# Igsf1, Immunoglobulin superfamily member 1 in Mus musculus

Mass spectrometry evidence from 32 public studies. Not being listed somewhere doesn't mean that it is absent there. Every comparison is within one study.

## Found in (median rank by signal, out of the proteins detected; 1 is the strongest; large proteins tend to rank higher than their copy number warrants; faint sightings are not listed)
cerebrospinal fluid | no. 610 of 1800 (5 studies, 440 to 660)
MIN6 cells | no. 1300 of 8300 (1 study)
hypothalamus | no. 1800 of 6300 (5 studies, 1600 to 2500)
blood plasma | no. 1200 of 2400 (1 study)
thalamus | no. 3400 of 8800 (1 study)
astrocytes | no. 3500 of 6800 (2 studies, 3300 to 3700)
heart | no. 3300 of 5900 (1 study)
pancreatic islets | no. 4200 of 8500 (2 studies, 3200 to 5100)
pelvis | no. 3600 of 6100 (1 study)
forearm bone | no. 3700 of 6400 (1 study)
hippocampus | no. 4300 of 6800 (3 studies, 3800 to 4600)
forebrain | no. 4900 of 7600 (1 study)
brain | no. 4800 of 7400 (7 studies, 1500 to 5100)
brain endothelial cells | no. 4900 of 7200 (1 study)
cerebral cortex | no. 5900 of 8600 (1 study)

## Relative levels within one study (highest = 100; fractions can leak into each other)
tectum 100, striatum 58, septum 51, olfactory bulb 23, down to frontal cortex 12

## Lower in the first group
4 weeks vs 1 week of age, in brain of C57BL/6J mice: 1.6× (n=9)

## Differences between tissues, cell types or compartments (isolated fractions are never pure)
dorsal spinal cord vs dorsal root ganglia, in Mus musculus: quantified only in Spinal cord (n=6)